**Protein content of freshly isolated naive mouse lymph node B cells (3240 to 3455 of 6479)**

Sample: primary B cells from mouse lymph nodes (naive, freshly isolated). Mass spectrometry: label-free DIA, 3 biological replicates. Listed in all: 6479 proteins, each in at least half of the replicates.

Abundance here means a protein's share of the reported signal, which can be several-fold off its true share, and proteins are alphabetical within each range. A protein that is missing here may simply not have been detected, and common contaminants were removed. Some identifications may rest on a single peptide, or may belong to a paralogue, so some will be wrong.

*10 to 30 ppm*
- ATP-binding cassette sub-family B member 10, mitochondrial (Abcb10)
- sn-1-specific diacylglycerol lipase ABHD11 (Abhd11)
- Putative protein-lysine deacylase ABHD14B (Abhd14b)
- Acyl-CoA dehydrogenase family member 10 (Acad10)
- Malonate--CoA ligase ACSF3, mitochondrial (Acsf3)
- S-adenosylhomocysteine hydrolase-like protein 1 (Ahcyl1)
- Interferon-inducible protein AIM2 (Aim2)
- A-kinase anchor protein 10, mitochondrial (Akap10)
- Anaphase-promoting complex subunit 5 (Anapc5)
- AP-2 complex subunit sigma (Ap2s1)
- E3 ubiquitin-protein ligase ARIH2 (Arih2)
- ATPase family AAA domain-containing protein 2 (Atad2)
- ATPase inhibitor, mitochondrial (Atp5if1)
- Phospholipid-transporting ATPase IA (Atp8a1)
- Ataxin-3 (Atxn3)
- Methylglutaconyl-CoA hydratase, mitochondrial (Auh)
- Calcium-binding and coiled-coil domain-containing protein 1 (Calcoco1)
- Calcium/calmodulin-dependent protein kinase type 1D (Camk1d)
- Protein Daple (Ccdc88c)
- Coiled-coil domain-containing protein 90B, mitochondrial (Ccdc90b)
- Cell division cycle protein 16 homolog (Cdc16)
- CDK5 regulatory subunit-associated protein 2 (Cdk5rap2)
- Calcineurin B homologous protein 1 (Chp1)
- Anamorsin (Ciapin1)
- CLIP-associating protein 1 (Clasp1)
- ATP-dependent clpX-like chaperone, mitochondrial (Clpx)
- Conserved oligomeric Golgi complex subunit 1 (Cog1)
- CREB-regulated transcription coactivator 2 (Crtc2)
- Cathepsin B (Ctsb)
- Cytoplasmic tRNA 2-thiolation protein 2 (Ctu2)
- CWF19-like protein 2 (Cwf19l2)
- Cytohesin-interacting protein (Cytip)
- Dolichyl-diphosphooligosaccharide--protein glycosyltransferase subunit DAD1 (Dad1)
- ATP-dependent RNA helicase DDX51 (Ddx51)
- DENN domain-containing protein 10 (Dennd10)
- Derlin-1 (Derl1)
- Dehydrogenase/reductase SDR family member 7 (Dhrs7)
- Dehydrogenase/reductase SDR family member 7B (Dhrs7b)
- Endoribonuclease Dicer (Dicer1)
- DIS3-like exonuclease 1 (Dis3l)
- DnaJ homolog subfamily C member 17 (Dnajc17)
- Protein DOP1B (Dop1b)
- Histone-lysine N-methyltransferase EHMT1 (Ehmt1)
- EARP and GARP complex-interacting protein 1 (Eipr1)
- ETS-related transcription factor Elf-2 (Elf2)
- General transcription and DNA repair factor IIH helicase subunit XPD (Ercc2)
- Exocyst complex component 3 (Exoc3)
- Exocyst complex component 7 (Exoc7)
- Nuclease EXOG, mitochondrial (Exog)
- Fas apoptotic inhibitory molecule 1 (Faim)
- F-box/LRR-repeat protein 8 (Fbxl8)
- F-BAR domain only protein 1 (Fcho1)
- Immunoglobulin mu Fc receptor (Fcmr)
- Tyrosine-protein kinase Fgr (Fgr)
- pre-rRNA 2'-O-ribose RNA methyltransferase FTSJ3 (Ftsj3)
- Guanylate-binding protein 7 (Gbp7)
- Golgi to ER traffic protein 4 homolog (Get4)
- GRB10-interacting GYF protein 1 (Gigyf1)
- GRB10-interacting GYF protein 2 (Gigyf2)
- Glucosamine 6-phosphate N-acetyltransferase (Gnpnat1)
- B2Golgb1 protein (Golgb1)
- G patch domain-containing protein 8 (Gpatch8)
- Glutathione reductase, mitochondrial (Gsr)
- Glycogen [starch] synthase, muscle (Gys1)
- Histone deacetylase 3 (Hdac3)
- Histone deacetylase 7 (Hdac7)
- HEAT repeat-containing protein 6 (Heatr6)
- Protein Hook homolog 3 (Hook3)
- Interferon-induced protein with tetratricopeptide repeats 2 (Ifit2)
- E3 ubiquitin-protein ligase KCMF1 (Kcmf1)
- Kinesin-like protein KIF21B (Kif21b)
- Histone-lysine N-methyltransferase 2B (Kmt2b)
- Histone-lysine N-methyltransferase 2D (Kmt2d)
- Protein KRI1 homolog (Kri1)
- EKC/KEOPS complex subunit Lage3 (Lage3)
- La-related protein 4B (Larp4b)
- LEM domain-containing protein 2 (Lemd2)
- DNA ligase 1 (Lig1)
- Mitogen-activated protein kinase kinase kinase 5 (Map3k5)
- Mitogen-activated protein kinase 12 (Mapk12)
- Mitogen-activated protein kinase 9 (Mapk9)
- Myristoylated alanine-rich C-kinase substrate (Marcks)
- Methyl-CpG-binding domain protein 1 (Mbd1)
- Methyl-CpG-binding domain protein 3 (Mbd3)
- Induced myeloid leukemia cell differentiation protein Mcl-1 homolog (Mcl1)
- Chromatin modification-related protein MEAF6 (Meaf6)
- Mediator of RNA polymerase II transcription subunit 1 (Med1)
- Mediator of RNA polymerase II transcription subunit 12 (Med12)
- Mediator of RNA polymerase II transcription subunit 14 (Med14)
- tRNA (guanine-N(7)-)-methyltransferase (Mettl1)
- eEF1A lysine and N-terminal methyltransferase (Mettl13)
- Mitochondrial fission factor (Mff)
- Protein MIX23 (Mix23)
- M-phase phosphoprotein 8 (Mphosph8)
- Large ribosomal subunit protein uL11m (Mrpl11)
- Large ribosomal subunit protein uL13m (Mrpl13)
- Large ribosomal subunit protein bL21m (Mrpl21)
- Large ribosomal subunit protein uL4m (Mrpl4)
- Large ribosomal subunit protein bL9m (Mrpl9)
- Small ribosomal subunit protein uS7m (Mrps7)
- Phosphatidylinositol-3,5-bisphosphate 3-phosphatase MTMR6 (Mtmr6)
- c-Myc-binding protein (Mycbp)
- N-alpha-acetyltransferase 35, NatC auxiliary subunit (Naa35)
- NAD kinase 2, mitochondrial (Nadk2)
- Protein NDRG3 (Ndrg3)
- NF-kappa-B inhibitor beta (Nfkbib)
- Nuclear transcription factor Y subunit beta (Nfyb)
- Nucleolar protein 12 (Nol12)
- Protein N-terminal asparagine amidohydrolase (Ntan1)
- Nucleoporin p58/p45 (Nup58)
- A2Oxysterol-binding protein (Osbpl7)
- OTU domain-containing protein 7B (Otud7b)
- Ig gamma-2A chain C region secreted form (P01864)
- PAN2-PAN3 deadenylation complex catalytic subunit Pan2 (Pan2)
- PAN2-PAN3 deadenylation complex subunit Pan3 (Pan3)
- PAX-interacting protein 1 (Paxip1)
- Phosducin-like protein 3 (Pdcl3)
- Peroxisomal membrane protein PEX14 (Pex14)
- PHD finger protein 23 (Phf23)
- 5-phosphohydroxy-L-lysine phospho-lyase (Phykpl)
- Phosphatidylinositol 4-kinase beta (Pi4kb)
- 1-phosphatidylinositol 4,5-bisphosphate phosphodiesterase beta-2 (Plcb2)
- DNA polymerase epsilon subunit 3 (Pole3)
- DNA-directed RNA polymerase I subunit RPA2 (Polr1b)
- DNA-directed RNA polymerases I and III subunit RPAC1 (Polr1c)
- DNA-directed RNA polymerase II subunit RPB9 (Polr2i)
- B2DNA-directed RNA polymerase subunit (Polr3a)
- Neurabin-2 (Ppp1r9b)
- Q9Papillary Renal Cell carcinoma (Translocation-associated) (Prcc)
- Lysosomal Pro-X carboxypeptidase (Prcp)
- A2A7PR domain containing 2, with ZNF domain (Prdm2)
- Exopolyphosphatase PRUNE1 (Prune1)
- PSME3-interacting protein (Psme3ip1)
- Prostaglandin E synthase 2 (Ptges2)
- Prostaglandin reductase 1 (Ptgr1)
- Tyrosine-protein phosphatase non-receptor type 9 (Ptpn9)
- PWWP domain-containing DNA repair factor 3A (Pwwp3a)
- Glycogen phosphorylase, muscle form (Pygm)
- Glutamyl-tRNA(Gln) amidotransferase subunit A, mitochondrial (Qrsl1)
- Ras-related protein Rab-22A (Rab22a)
- Ras-related protein Rab-30 (Rab30)
- Ras-related protein Rab-33B (Rab33b)
- Guanine nucleotide exchange factor MSS4 (Rabif)
- E9RAS p21 protein activator 1 (Rasa1)
- Serine hydrolase RBBP9 (Rbbp9)
- Recombining binding protein suppressor of hairless (Rbpj)
- Riboflavin kinase (Rfk)
- GTP-binding protein Rheb (Rheb)
- Mitochondrial Rho GTPase 1 (Rhot1)
- Ribonuclease H2 subunit A (Rnaseh2a)
- Retinitis pigmentosa 9 protein homolog (rp9)
- Ribosome production factor 1 (Rpf1)
- Ribosomal protein S6 kinase alpha-1 (Rps6ka1)
- Regulatory-associated protein of mTOR (Rptor)
- Ribosomal RNA-processing protein 8 (Rrp8)
- Run domain Beclin-1-interacting and cysteine-rich domain-containing protein (Rubcn)
- Protein S100-A11 (S100a11)
- SAP30-binding protein (Sap30bp)
- Protein sel-1 homolog 1 (Sel1l)
- Methanethiol oxidase (Selenbp1)
- Histone-lysine N-methyltransferase SETDB1 (Setdb1)
- Leucine-rich repeat protein SHOC-2 (Shoc2)
- Neutral amino acid transporter B(0) (Slc1a5)
- Mitochondrial glutamate carrier 1 (Slc25a22)
- Long-chain fatty acid transport protein 4 (Slc27a4)
- Sodium/hydrogen exchanger 7 (Slc9a7)
- Telomerase-binding protein EST1A (Smg6)
- Nonsense-mediated mRNA decay factor SMG8 (Smg8)
- Vacuolar-sorting protein SNF8 (Snf8)
- U4/U6.U5 small nuclear ribonucleoprotein 27 kDa protein (Snrnp27)
- Transcription factor Sp2 (Sp2)
- Transcription factor Sp3 (Sp3)
- Mitochondrial inner membrane m-AAA protease component paraplegin (Spg7)
- Serine palmitoyltransferase 1 (Sptlc1)
- Splicing regulatory glutamine/lysine-rich protein 1 (Srek1)
- Synapse-associated protein 1 (Syap1)
- Synaptojanin-2-binding protein (Synj2bp)
- Transcription initiation factor TFIID subunit 9B (Taf9b)
- Threonine--tRNA ligase, mitochondrial (Tars2)
- Tubulin-specific chaperone cofactor E-like protein (Tbcel)
- TBC domain-containing protein kinase-like protein (Tbck)
- TATA box-binding protein-like 1 (Tbpl1)
- FAST kinase domain-containing protein 4 (Tbrg4)
- Tudor domain-containing protein 7 (Tdrd7)
- Tyrosine-protein kinase Tec (Tec)
- THAP domain-containing protein 11 (Thap11)
- Transketolase-like protein 2 (Tktl2)
- Transducin-like enhancer protein 4 (Tle4)
- Talin-2 (Tln2)
- Transmembrane protein 214 (Tmem214)
- Thioredoxin-related transmembrane protein 2 (Tmx2)
- Trafficking protein particle complex subunit 13 (Trappc13)
- Tripartite motif-containing protein 14 (Trim14)
- E3 ubiquitin-protein ligase TRIM65 (Trim65)
- tRNA (adenine(58)-N(1))-methyltransferase catalytic subunit TRMT61A (Trmt61a)
- Tetratricopeptide repeat protein 5 (Ttc5)
- Tubulin alpha-1C chain (Tuba1c)
- Tubulin beta-1 chain (Tubb1)
- Alpha-taxilin (Txlna)
- Ubiquitin domain-containing protein UBFD1 (Ubfd1)
- Upstream-binding protein 1 (Ubp1)
- BRCA1-A complex subunit RAP80 (Uimc1)
- Vesicle-associated membrane protein 7 (Vamp7)
- Vesicle-associated membrane protein 8 (Vamp8)
- Valine--tRNA ligase, mitochondrial (Vars2)
- Q5Vascular endothelial zinc finger 1 (Vezf1)
- Syndetin (Vps50)
- Vacuolar protein sorting-associated protein 52 homolog (Vps52)
- Xaa-Pro aminopeptidase 3 (Xpnpep3)
- Q3V3Zinc finger and BTB domain containing 2 (Zbtb2)
- Zinc finger protein 41 (Zfp41)
- Zinc finger protein 62 (Zfp62)
- Zinc fingers and homeoboxes protein 2 (Zhx2)
- Zinc finger matrin-type protein 2 (Zmat2)
- Zinc finger protein 830 (Znf830)
- NFX1-type zinc finger-containing protein 1 (Znfx1)